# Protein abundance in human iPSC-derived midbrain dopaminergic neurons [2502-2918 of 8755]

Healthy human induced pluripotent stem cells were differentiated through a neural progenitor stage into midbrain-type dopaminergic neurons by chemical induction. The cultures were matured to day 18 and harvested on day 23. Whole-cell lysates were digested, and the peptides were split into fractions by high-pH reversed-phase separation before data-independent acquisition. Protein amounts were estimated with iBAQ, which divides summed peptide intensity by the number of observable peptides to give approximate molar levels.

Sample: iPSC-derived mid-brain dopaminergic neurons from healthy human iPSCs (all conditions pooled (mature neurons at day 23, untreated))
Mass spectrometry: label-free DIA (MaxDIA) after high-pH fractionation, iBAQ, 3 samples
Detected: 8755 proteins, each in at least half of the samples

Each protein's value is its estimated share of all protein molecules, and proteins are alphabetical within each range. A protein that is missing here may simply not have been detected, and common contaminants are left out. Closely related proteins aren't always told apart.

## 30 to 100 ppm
AAAS, Aladin [Q9NRG9]
AAK1, AP2-associated protein kinase 1 [Q2M2I8]
ABHD16A, Phosphatidylserine lipase ABHD16A [O95870]
ABL2, Tyrosine-protein kinase ABL2 [P42684]
ACBD6, Acyl-CoA-binding domain-containing protein 6 [Q9BR61]
ACIN1, Apoptotic chromatin condensation inducer in the nucleus [Q9UKV3]
ACOX1, Peroxisomal acyl-coenzyme A oxidase 1 [Q15067]
ACTL6A, Actin-like protein 6A [O96019]
ACTR1B, Beta-centractin [P42025]
ACYP2, Acylphosphatase-2 [P14621]
ADGRA1, Adhesion G protein-coupled receptor A1 [Q86SQ6]
ADGRL1, Adhesion G protein-coupled receptor L1 [O94910]
ADNP, Activity-dependent neuroprotector homeobox protein [Q9H2P0]
ADPRS, ADP-ribosylhydrolase ARH3 [Q9NX46]
ADSL, Adenylosuccinate lyase [P30566]
AGL, Glycogen debranching enzyme [P35573]
AGO1, Protein argonaute-1 [Q9UL18]
AGPAT1, 1-acyl-sn-glycerol-3-phosphate acyltransferase alpha [Q99943]
AHCYL1, S-adenosylhomocysteine hydrolase-like protein 1 [O43865]
AK4, Adenylate kinase 4, mitochondrial [P27144]
ALAD, Delta-aminolevulinic acid dehydratase [P13716]
ALG11, GDP-Man:Man(3)GlcNAc(2)-PP-Dol alpha-1,2-mannosyltransferase [Q2TAA5]
ANKRD10, Ankyrin repeat domain-containing protein 10 [Q9NXR5]
AP3B1, AP-3 complex subunit beta-1 [O00203]
AP3M2, AP-3 complex subunit mu-2 [P53677]
APOD, Apolipoprotein D [P05090]
ARFGAP1, ADP-ribosylation factor GTPase-activating protein 1 [Q8N6T3]
ARFIP2, Arfaptin-2 [P53365]
ARHGAP35, Rho GTPase-activating protein 35 [Q9NRY4]
ARHGEF12, Rho guanine nucleotide exchange factor 12 [Q9NZN5]
ARID3B, AT-rich interactive domain-containing protein 3B [Q8IVW6]
ARL10, ADP-ribosylation factor-like protein 10 [Q8N8L6]
ARL2BP, ADP-ribosylation factor-like protein 2-binding protein [Q9Y2Y0]
ARMCX1, Armadillo repeat-containing X-linked protein 1 [Q9P291]
ARRB1, Beta-arrestin-1 [P49407]
ARVCF, Splicing regulator ARVCF [O00192]
ASF1A, Histone chaperone ASF1A [Q9Y294]
ASH2L, Set1/Ash2 histone methyltransferase complex subunit ASH2 [Q9UBL3]
ASNSD1 [U3KQP1]
ATG12, Ubiquitin-like protein ATG12 [O94817]
ATG7, Ubiquitin-like modifier-activating enzyme ATG7 [O95352]
ATP13A1, Endoplasmic reticulum transmembrane helix translocase [Q9HD20]
BAZ1B, Tyrosine-protein kinase BAZ1B [Q9UIG0]
BCKDHA, 2-oxoisovalerate dehydrogenase subunit alpha, mitochondrial [P12694]
BCL10, B-cell lymphoma/leukemia 10 [O95999]
BET1, BET1 homolog [O15155]
BRD4, Bromodomain-containing protein 4 [O60885]
BRSK1, Serine/threonine-protein kinase BRSK1 [Q8TDC3]
BTBD17, BTB/POZ domain-containing protein 17 [A6NE02]
C11orf68, UPF0696 protein C11orf68 [Q9H3H3]
C1orf50, Uncharacterized protein C1orf50 [Q9BV19]
C1QTNF4, Complement C1q tumor necrosis factor-related protein 4 [Q9BXJ3]
C2CD5, C2 domain-containing protein 5 [Q86YS7]
CAD, Multifunctional protein CAD [P27708]
CASTOR2, Cytosolic arginine sensor for mTORC1 subunit 2 [A6NHX0]
CBX8, Chromobox protein homolog 8 [Q9HC52]
CCDC184, Coiled-coil domain-containing protein 184 [Q52MB2]
CCDC51, Mitochondrial potassium channel [Q96ER9]
CCDC88A, Girdin [Q3V6T2]
CCDC93, Coiled-coil domain-containing protein 93 [Q567U6]
CDC16, Cell division cycle protein 16 homolog [Q13042]
CDC23, Cell division cycle protein 23 homolog [Q9UJX2]
CDC34, Ubiquitin-conjugating enzyme E2 R1 [P49427]
CDC73, Parafibromin [Q6P1J9]
CDK7, Cyclin-dependent kinase 7 [P50613]
CDKN2AIP, CDKN2A-interacting protein [Q9NXV6]
CEP97, Centrosomal protein of 97 kDa [Q8IW35]
CHCHD2/CHCHD2P9, Coiled-coil-helix-coiled-coil-helix domain-containing protein 2 [Q9Y6H1]
CHGB, Secretogranin-1 [P05060]
CHIC2, Cysteine-rich hydrophobic domain-containing protein 2 [Q9UKJ5]
CHMP7, Charged multivesicular body protein 7 [Q8WUX9]
CHP1, Calcineurin B homologous protein 1 [Q99653]
CHURC1-FNTB, Protein farnesyltransferase subunit beta [B4DL54]
CLDND1, Claudin domain-containing protein 1 [Q9NY35]
CLN5, Bis(monoacylglycero)phosphate synthase CLN5 [O75503]
CLPTM1, Putative lipid scramblase CLPTM1 [O96005]
CMSS1, Protein CMSS1 [Q9BQ75]
CNNM2, Metal transporter CNNM2 [Q9H8M5]
CNOT9, CCR4-NOT transcription complex subunit 9 [Q92600]
COA7, Cytochrome c oxidase assembly factor 7 [Q96BR5]
COG2, Conserved oligomeric Golgi complex subunit 2 [Q14746]
COPZ1, Coatomer subunit zeta-1 [P61923]
CPD, Carboxypeptidase D [O75976]
CSNK1E, Casein kinase I isoform epsilon [P49674]
CSTF3, Cleavage stimulation factor subunit 3 [Q12996]
CTIF, CBP80/20-dependent translation initiation factor [O43310]
CTTNBP2NL, CTTNBP2 N-terminal-like protein [Q9P2B4]
CUEDC1, CUE domain-containing protein 1 [Q9NWM3]
CXXC5, CXXC-type zinc finger protein 5 [Q7LFL8]
DAZAP1, DAZ-associated protein 1 [Q96EP5]
DCC, Netrin receptor DCC [P43146]
DCTPP1, dCTP pyrophosphatase 1 [Q9H773]
DCUN1D5, DCN1-like protein 5 [Q9BTE7]
DDR1, Epithelial discoidin domain-containing receptor 1 [Q08345]
DDX21, Nucleolar RNA helicase 2 [Q9NR30]
DDX27, Probable ATP-dependent RNA helicase DDX27 [Q96GQ7]
DECR2, Peroxisomal 2,4-dienoyl-CoA reductase [(3E)-enoyl-CoA-producing] [Q9NUI1]
DGKE, Diacylglycerol kinase epsilon [P52429]
DHRS11, Dehydrogenase/reductase SDR family member 11 [Q6UWP2]
DIPK2A, Divergent protein kinase domain 2A [Q8NDZ4]
DIS3L2, DIS3-like exonuclease 2 [Q8IYB7]
DLG4, Disks large homolog 4 [P78352]
DLGAP4, Disks large-associated protein 4 [Q9Y2H0]
DNAJC9, DnaJ homolog subfamily C member 9 [Q8WXX5]
DNM2, Dynamin-2 [P50570]
DPF1, Zinc finger protein neuro-d4 [Q92782]
DPM1, Dolichol-phosphate mannosyltransferase subunit 1 [O60762]
DPP10, Inactive dipeptidyl peptidase 10 [Q8N608]
DR1, Protein Dr1 [Q01658]
DRG1, Developmentally-regulated GTP-binding protein 1 [Q9Y295]
DRG2, Developmentally-regulated GTP-binding protein 2 [P55039]
EBNA1BP2, Probable rRNA-processing protein EBP2 [Q99848]
EDEM2, ER degradation-enhancing alpha-mannosidase-like protein 2 [Q9BV94]
EEFSEC, Selenocysteine-specific elongation factor [P57772]
EFNB1, Ephrin-B1 [P98172]
EHD3, EH domain-containing protein 3 [Q9NZN3]
EI24, Etoposide-induced protein 2.4 homolog [O14681]
EIF2AK2, Interferon-induced, double-stranded RNA-activated protein kinase [P19525]
EIF2B4, Translation initiation factor eIF2B subunit delta [Q9UI10]
EIF4G3, Eukaryotic translation initiation factor 4 gamma 3 [O43432]
ELP3, Elongator complex protein 3 [Q9H9T3]
ERI3, ERI1 exoribonuclease 3 [O43414]
EXOC1, Exocyst complex component 1 [Q9NV70]
EXOC2, Exocyst complex component 2 [Q96KP1]
EXOC3, Exocyst complex component 3 [O60645]
EXOC4, Exocyst complex component 4 [Q96A65]
EXOC6B, Exocyst complex component 6B [Q9Y2D4]
FAM136A, Protein FAM136A [Q96C01]
FAM229B, Protein FAM229B [Q4G0N7]
FBXL16, F-box/LRR-repeat protein 16 [Q8N461]
FBXO2, F-box only protein 2 [Q9UK22]
FBXW11, F-box/WD repeat-containing protein 11 [Q9UKB1]
FDXR, NADPH:adrenodoxin oxidoreductase, mitochondrial [P22570]
FIP1L1 [A0A0B4J203]
FKBP5, Peptidyl-prolyl cis-trans isomerase FKBP5 [Q13451]
FKBP7, Peptidyl-prolyl cis-trans isomerase FKBP7 [Q9Y680]
FLNC, Filamin-C [Q14315]
FLYWCH2, FLYWCH family member 2 [Q96CP2]
FN3KRP, Ketosamine-3-kinase [Q9HA64]
FOXK2, Forkhead box protein K2 [Q01167]
FRG1, Protein FRG1 [Q14331]
GAK, Cyclin-G-associated kinase [O14976]
GALK1, Galactokinase [P51570]
GAMT, Guanidinoacetate N-methyltransferase [Q14353]
GAPVD1, GTPase-activating protein and VPS9 domain-containing protein 1 [Q14C86]
GCA, Grancalcin [P28676]
GCAT, 2-amino-3-ketobutyrate coenzyme A ligase, mitochondrial [O75600]
GCC1, GRIP and coiled-coil domain-containing protein 1 [Q96CN9]
GCDH, Glutaryl-CoA dehydrogenase, mitochondrial [Q92947]
GCSH, Glycine cleavage system H protein, mitochondrial [P23434]
GDPD5, Glycerophosphodiester phosphodiesterase domain-containing protein 5 [Q8WTR4]
GET4, Golgi to ER traffic protein 4 homolog [Q7L5D6]
GFM1, Elongation factor G, mitochondrial [Q96RP9]
GGPS1, Geranylgeranyl pyrophosphate synthase [O95749]
GINS1, DNA replication complex GINS protein PSF1 [Q14691]
GLUL, Glutamine synthetase [P15104]
GMIP, GEM-interacting protein [Q9P107]
GMPR2, GMP reductase 2 [Q9P2T1]
GNG12, Guanine nucleotide-binding protein G(I)/G(S)/G(O) subunit gamma-12 [Q9UBI6]
GNG3, Guanine nucleotide-binding protein G(I)/G(S)/G(O) subunit gamma-3 [P63215]
GNG7, Guanine nucleotide-binding protein G(I)/G(S)/G(O) subunit gamma-7 [O60262]
GOLGA2, Golgin subfamily A member 2 [Q08379]
GPX8, Probable glutathione peroxidase 8 [Q8TED1]
GRSF1, G-rich sequence factor 1 [Q12849]
GTF2A1, Transcription initiation factor IIA subunit 1 [P52655]
GTF2F2, General transcription factor IIF subunit 2 [P13984]
GTF3C5, General transcription factor 3C polypeptide 5 [Q9Y5Q8]
GYS1, Glycogen [starch] synthase, muscle [P13807]
HEMK2, Methyltransferase HEMK2 [Q9Y5N5]
HINT2, Adenosine 5'-monophosphoramidase HINT2 [Q9BX68]
HOMER1, Homer protein homolog 1 [Q86YM7]
HSPA14, Heat shock 70 kDa protein 14 [Q0VDF9]
HTD2, Hydroxyacyl-thioester dehydratase type 2, mitochondrial [P86397]
HTRA2, Serine protease HTRA2, mitochondrial [O43464]
HYCC2, Hyccin 2 [Q8IXS8]
IER5, Immediate early response gene 5 protein [Q5VY09]
IGF1R, Insulin-like growth factor 1 receptor [P08069]
IGF2R, Cation-independent mannose-6-phosphate receptor [P11717]
INPPL1, Phosphatidylinositol 3,4,5-trisphosphate 5-phosphatase 2 [O15357]
ITGAV, Integrin alpha-V [P06756]
ITM2B, Integral membrane protein 2B [Q9Y287]
JAM3, Junctional adhesion molecule C [Q9BX67]
JPH4, Junctophilin-4 [Q96JJ6]
JUP, Junction plakoglobin [P14923]
KHDRBS3, KH domain-containing, RNA-binding, signal transduction-associated protein 3 [O75525]
KIAA0930, Uncharacterized protein KIAA0930 [Q6ICG6]
KIAA1191, Putative monooxygenase p33MONOX [Q96A73]
KPNA4, Importin subunit alpha-3 [O00629]
LARP7, La-related protein 7 [Q4G0J3]
LAS1L, Ribosomal biogenesis protein LAS1L [Q9Y4W2]
LIN28A, Protein lin-28 homolog A [Q9H9Z2]
LMO3, LIM domain only protein 3 [Q8TAP4]
LRPAP1, Alpha-2-macroglobulin receptor-associated protein [P30533]
LSM11, U7 snRNA-associated Sm-like protein LSm11 [P83369]
LYSMD1, LysM and putative peptidoglycan-binding domain-containing protein 1 [Q96S90]
MAN2B1, Lysosomal alpha-mannosidase [O00754]
MAP1S, Microtubule-associated protein 1S [Q66K74]
MAP3K20, Mitogen-activated protein kinase kinase kinase 20 [Q9NYL2]
MAP4K5, Mitogen-activated protein kinase kinase kinase kinase 5 [Q9Y4K4]
MAPK15, Mitogen-activated protein kinase 15 [Q8TD08]
MARCHF5, E3 ubiquitin-protein ligase MARCHF5 [Q9NX47]
MBLAC2, Acyl-coenzyme A thioesterase MBLAC2 [Q68D91]
MCCC1, Methylcrotonoyl-CoA carboxylase subunit alpha, mitochondrial [Q96RQ3]
MEAK7, MTOR-associated protein MEAK7 [Q6P9B6]
MEIS1, Homeobox protein Meis1 [O00470]
MEN1, Menin [O00255]
METAP1, Methionine aminopeptidase 1 [P53582]
MICAL3, [F-actin]-monooxygenase MICAL3 [Q7RTP6]
MINPP1, Multiple inositol polyphosphate phosphatase 1 [Q9UNW1]
MIX23, Protein MIX23 [Q4VC31]
MKKS, Alternative protein MKKS [Q9HB66]
MOCS2, Molybdopterin synthase sulfur carrier subunit [O96033]
MPG, DNA-3-methyladenine glycosylase [P29372]
MRE11, Double-strand break repair protein MRE11 [P49959]
MRI1, Methylthioribose-1-phosphate isomerase [Q9BV20]
MRPL18, Large ribosomal subunit protein uL18m [Q9H0U6]
MRPL22, Large ribosomal subunit protein uL22m [Q9NWU5]
MRPL43, Large ribosomal subunit protein mL43 [Q8N983]
MRPL45, Large ribosomal subunit protein mL45 [Q9BRJ2]
MRPL48, Large ribosomal subunit protein mL48 [Q96GC5]
MRPS18C, Small ribosomal subunit protein bS18m [Q9Y3D5]
MRPS2, Small ribosomal subunit protein uS2m [Q9Y399]
MRPS23, Small ribosomal subunit protein mS23 [Q9Y3D9]
MRPS24, Small ribosomal subunit protein uS3m [Q96EL2]
MRPS28, Small ribosomal subunit protein bS1m [Q9Y2Q9]
MRRF, Ribosome-recycling factor, mitochondrial [Q96E11]
MSMO1, Methylsterol monooxygenase 1 [Q15800]
MZT1, Mitotic-spindle organizing protein 1 [Q08AG7]
NAA30, N-alpha-acetyltransferase 30 [Q147X3]
NCAM2, Neural cell adhesion molecule 2 [O15394]
NDN, Necdin [Q99608]
NDRG3, Protein NDRG3 [Q9UGV2]
NDUFAB1, Acyl carrier protein, mitochondrial [O14561]
NDUFB6, NADH dehydrogenase [ubiquinone] 1 beta subcomplex subunit 6 [O95139]
NDUFB7, NADH dehydrogenase [ubiquinone] 1 beta subcomplex subunit 7 [P17568]
NECTIN2, Nectin-2 [Q92692]
NEK7, Serine/threonine-protein kinase Nek7 [Q8TDX7]
NELFA, Negative elongation factor A [Q9H3P2]
NELFB, Negative elongation factor B [Q8WX92]
NFU1, NFU1 iron-sulfur cluster scaffold homolog, mitochondrial [Q9UMS0]
NGFR, Tumor necrosis factor receptor superfamily member 16 [P08138]
NHP2, H/ACA ribonucleoprotein complex subunit 2 [Q9NX24]
NKRF, NF-kappa-B-repressing factor [O15226]
NKX6-1, Homeobox protein Nkx-6.1 [P78426]
NOP2, 28S rRNA (cytosine(4447)-C(5))-methyltransferase [P46087]
NPLOC4, Nuclear protein localization protein 4 homolog [Q8TAT6]
NRCAM, Neuronal cell adhesion molecule [Q92823]
NSA2, Ribosome biogenesis protein NSA2 homolog [O95478]
NT5C3A, Cytosolic 5'-nucleotidase 3A [Q9H0P0]
NUBP1, Cytosolic Fe-S cluster assembly factor NUBP1 [P53384]
NUP155, Nuclear pore complex protein Nup155 [O75694]
NUP205, Nuclear pore complex protein Nup205 [Q92621]
NUP54, Nucleoporin p54 [Q7Z3B4]
OCRL, Inositol polyphosphate 5-phosphatase OCRL [Q01968]
OPA3, Optic atrophy 3 protein [Q9H6K4]
OPCML, Opioid-binding protein/cell adhesion molecule [Q14982]
ORC2, Origin recognition complex subunit 2 [Q13416]
OSBPL2, Oxysterol-binding protein-related protein 2 [Q9H1P3]
PAK1IP1, p21-activated protein kinase-interacting protein 1 [Q9NWT1]
PAM, Peptidyl-glycine alpha-amidating monooxygenase [P19021]
PAXX, Protein PAXX [Q9BUH6]
PCP4, Calmodulin regulator protein PCP4 [P48539]
PCSK1N, ProSAAS [Q9UHG2]
PDLIM1, PDZ and LIM domain protein 1 [O00151]
PDPR, Pyruvate dehydrogenase phosphatase regulatory subunit, mitochondrial [Q8NCN5]
PES1, Pescadillo homolog [O00541]
PEX19, Peroxisomal biogenesis factor 19 [P40855]
PFAS, Phosphoribosylformylglycinamidine synthase [O15067]
PFKFB4, 6-phosphofructo-2-kinase/fructose-2,6-bisphosphatase 4 [Q16877]
PGAP4, GPI-N-acetylgalactosamine transferase PGAP4 [Q9BRR3]
PGM2, Phosphopentomutase [Q96G03]
PI4K2A, Phosphatidylinositol 4-kinase type 2-alpha [Q9BTU6]
PI4KA, Phosphatidylinositol 4-kinase alpha [P42356]
PIGK, GPI-anchor transamidase [Q92643]
PIP4P1, Type 1 phosphatidylinositol 4,5-bisphosphate 4-phosphatase [Q86T03]
PLCL1, Inactive phospholipase C-like protein 1 [Q15111]
PLEKHA8, Pleckstrin homology domain-containing family A member 8 [Q96JA3]
PLIN3, Perilipin-3 [O60664]
PLPPR1, Phospholipid phosphatase-related protein type 1 [Q8TBJ4]
PLPPR3, Phospholipid phosphatase-related protein type 3 [Q6T4P5]
PMM1, Phosphomannomutase 1 [Q92871]
POGZ, Pogo transposable element with ZNF domain [Q7Z3K3]
POLB, DNA polymerase beta [P06746]
POLR1A, DNA-directed RNA polymerase I subunit RPA1 [O95602]
POLR1C, DNA-directed RNA polymerases I and III subunit RPAC1 [O15160]
POLR2H, DNA-directed RNA polymerases I, II, and III subunit RPABC3 [P52434]
POLR3F, DNA-directed RNA polymerase III subunit RPC6 [Q9H1D9]
PPFIA3, Liprin-alpha-3 [O75145]
PRNP, Major prion protein [P04156]
PRXL2B, Prostamide/prostaglandin F synthase [Q8TBF2]
PSD2, PH and SEC7 domain-containing protein 2 [Q9BQI7]
PSEN2, Presenilin-2 [P49810]
PSMD5, 26S proteasome non-ATPase regulatory subunit 5 [Q16401]
PTCD3, Small ribosomal subunit protein mS39 [Q96EY7]
PTPN12, Tyrosine-protein phosphatase non-receptor type 12 [Q05209]
PYCR1, Pyrroline-5-carboxylate reductase 1, mitochondrial [P32322]
PYM1, Partner of Y14 and mago [Q9BRP8]
QPCTL, Glutaminyl-peptide cyclotransferase-like protein [Q9NXS2]
RAB29, Ras-related protein Rab-7L1 [O14966]
RAB3GAP1, Rab3 GTPase-activating protein catalytic subunit [Q15042]
RANBP2, E3 SUMO-protein ligase RanBP2 [P49792]
RASA1, Ras GTPase-activating protein 1 [P20936]
RASSF2, Ras association domain-containing protein 2 [P50749]
RBM17, Splicing factor 45 [Q96I25]
RBM38/RBM24, RNA-binding protein 38 [Q9H0Z9]
RECQL, ATP-dependent DNA helicase Q1 [P46063]
RELCH, RAB11-binding protein RELCH [Q9P260]
RENBP, N-acylglucosamine 2-epimerase [P51606]
REPS1, RalBP1-associated Eps domain-containing protein 1 [Q96D71]
RFC2, Replication factor C subunit 2 [P35250]
RHOT1, Mitochondrial Rho GTPase 1 [Q8IXI2]
RIMS3, Regulating synaptic membrane exocytosis protein 3 [Q9UJD0]
RIOK1, Serine/threonine-protein kinase RIO1 [Q9BRS2]
RIPOR1, Rho family-interacting cell polarization regulator 1 [Q6ZS17]
RMC1, Regulator of MON1-CCZ1 complex [Q96DM3]
ROMO1, Reactive oxygen species modulator 1 [P60602]
RPS6KA1, Ribosomal protein S6 kinase alpha-1 [Q15418]
RPS6KA3, Ribosomal protein S6 kinase alpha-3 [P51812]
RSL1D1, Ribosomal L1 domain-containing protein 1 [O76021]
S100A13, Protein S100-A13 [Q99584]
SAFB2, Scaffold attachment factor B2 [Q14151]
SARS2, Serine--tRNA ligase, mitochondrial [Q9NP81]
SCRIB, Protein scribble homolog [Q14160]
SCYL1, N-terminal kinase-like protein [Q96KG9]
SDF2, Stromal cell-derived factor 2 [Q99470]
SEC63, Translocation protein SEC63 homolog [Q9UGP8]
SELENBP1, Methanethiol oxidase [Q13228]
SERPINE2, Glia-derived nexin [P07093]
SF1, Splicing factor 1 [Q15637]
SGSH, N-sulphoglucosamine sulphohydrolase [P51688]
SGSM3, Small G protein signaling modulator 3 [Q96HU1]
SHOC2, Leucine-rich repeat protein SHOC-2 [Q9UQ13]
SIRT2, NAD-dependent protein deacetylase sirtuin-2 [Q8IXJ6]
SLAIN2, SLAIN motif-containing protein 2 [Q9P270]
SLC25A21, Mitochondrial 2-oxodicarboxylate carrier [Q9BQT8]
SLC25A25, Mitochondrial adenyl nucleotide antiporter SLC25A25 [Q6KCM7]
SLC25A53, Solute carrier family 25 member 53 [Q5H9E4]
SLC29A1, Equilibrative nucleoside transporter 1 [Q99808]
SLC38A7, Sodium-coupled neutral amino acid transporter 7 [Q9NVC3]
SLC6A8, Sodium- and chloride-dependent creatine transporter 1 [P48029]
SLC8A1, Sodium/calcium exchanger 1 [P32418]
SLK, STE20-like serine/threonine-protein kinase [Q9H2G2]
SMAP2, Stromal membrane-associated protein 2 [Q8WU79]
SMARCB1, SWI/SNF-related matrix-associated actin-dependent regulator of chromatin subfamily B member 1 [Q12824]
SMCHD1, Structural maintenance of chromosomes flexible hinge domain-containing protein 1 [A6NHR9]
SMPD3, Sphingomyelin phosphodiesterase 3 [Q9NY59]
SNCAIP, Synphilin-1 [Q9Y6H5]
SNRNP27, U4/U6.U5 small nuclear ribonucleoprotein 27 kDa protein [Q8WVK2]
SNX9, Sorting nexin-9 [Q9Y5X1]
SORT1, Sortilin [Q99523]
SPAG9, C-Jun-amino-terminal kinase-interacting protein 4 [O60271]
SPECC1L, Cytospin-A [Q69YQ0]
SRRM2, Serine/arginine repetitive matrix protein 2 [Q9UQ35]
SRSF10, Serine/arginine-rich splicing factor 10 [O75494]
SSBP3, Single-stranded DNA-binding protein 3 [Q9BWW4]
STAM2, Signal transducing adapter molecule 2 [O75886]
STAMBP, STAM-binding protein [O95630]
STAT1, Signal transducer and activator of transcription 1-alpha/beta [P42224]
STK40, Serine/threonine-protein kinase 40 [Q8N2I9]
STX1A, Syntaxin-1A [Q16623]
SUPT5H, Transcription elongation factor SPT5 [O00267]
SYAP1, Synapse-associated protein 1 [Q96A49]
SYNGR3, Synaptogyrin-3 [O43761]
SYNJ1, Synaptojanin-1 [O43426]
SYT6, Synaptotagmin-6 [Q5T7P8]
TAF9, Transcription initiation factor TFIID subunit 9 [Q16594]
TAMM41, Phosphatidate cytidylyltransferase, mitochondrial [Q96BW9]
TAOK2, Serine/threonine-protein kinase TAO2 [Q9UL54]
TBC1D17, TBC1 domain family member 17 [Q9HA65]
TBC1D19, TBC1 domain family member 19 [Q8N5T2]
TBCD, Tubulin-specific chaperone D [Q9BTW9]
TCEAL3/TCEAL5/TCEAL6, Transcription elongation factor A protein-like 3 [Q969E4]
TENM2, Teneurin-2 [G3V106]
TERF2, Telomeric repeat-binding factor 2 [Q15554]
THAP11, THAP domain-containing protein 11 [Q96EK4]
THSD7A, Thrombospondin type-1 domain-containing protein 7A [Q9UPZ6]
TIA1, Cytotoxic granule associated RNA binding protein TIA1 [P31483]
TIGAR, Fructose-2,6-bisphosphatase TIGAR [Q9NQ88]
TLN2, Talin-2 [Q9Y4G6]
TMCC1, Transmembrane and coiled-coil domains protein 1 [O94876]
TMED1, Transmembrane emp24 domain-containing protein 1 [Q13445]
TMEM126B, Complex I assembly factor TMEM126B, mitochondrial [Q8IUX1]
TMEM230, Transmembrane protein 230 [Q96A57]
TMEM47, Transmembrane protein 47 [Q9BQJ4]
TMEM98, Transmembrane protein 98 [Q9Y2Y6]
TMTC4, Protein O-mannosyl-transferase TMTC4 [Q5T4D3]
TMX3, Protein disulfide-isomerase TMX3 [Q96JJ7]
TOR1A, Torsin-1A [O14656]
TP53I3, Quinone oxidoreductase PIG3 [Q53FA7]
TRAPPC2L, Trafficking protein particle complex subunit 2-like protein [Q9UL33]
TRIM36, E3 ubiquitin-protein ligase TRIM36 [Q9NQ86]
TRMT112, Multifunctional methyltransferase subunit TRM112-like protein [Q9UI30]
TUBG1/TUBG2, Tubulin gamma-1 chain [P23258]
UBE2L6, Ubiquitin/ISG15-conjugating enzyme E2 L6 [O14933]
UBE2Z, Ubiquitin-conjugating enzyme E2 Z [Q9H832]
UBQLN2, Ubiquilin-2 [Q9UHD9]
UBTF, Nucleolar transcription factor 1 [P17480]
UBXN7, UBX domain-containing protein 7 [O94888]
USE1, Vesicle transport protein USE1 [Q9NZ43]
USP39, Ubiquitin carboxyl-terminal hydrolase 39 [Q53GS9]
VAMP7, Vesicle-associated membrane protein 7 [P51809]
VPS18, Vacuolar protein sorting-associated protein 18 homolog [Q9P253]
VPS37C, Vacuolar protein sorting-associated protein 37C [A5D8V6]
VRK1, Serine/threonine-protein kinase VRK1 [Q99986]
VTI1B, Vesicle transport through interaction with t-SNAREs homolog 1B [Q9UEU0]
WDR20, WD repeat-containing protein 20 [Q8TBZ3]
WDR45B, WD repeat domain phosphoinositide-interacting protein 3 [Q5MNZ6]
WDR48, WD repeat-containing protein 48 [Q8TAF3]
WDR7, WD repeat-containing protein 7 [Q9Y4E6]
WNK2, Serine/threonine-protein kinase WNK2 [Q9Y3S1]
WNT4, Protein Wnt-4 [P56705]
YLPM1, YLP motif-containing protein 1 [P49750]
YTHDF3, YTH domain-containing family protein 3 [Q7Z739]
ZBTB8OS, Protein archease [Q8IWT0]
ZNF207, BUB3-interacting and GLEBS motif-containing protein ZNF207 [O43670]
ZNF24, Zinc finger protein 24 [P17028]
ZNF687, Zinc finger protein 687 [Q8N1G0]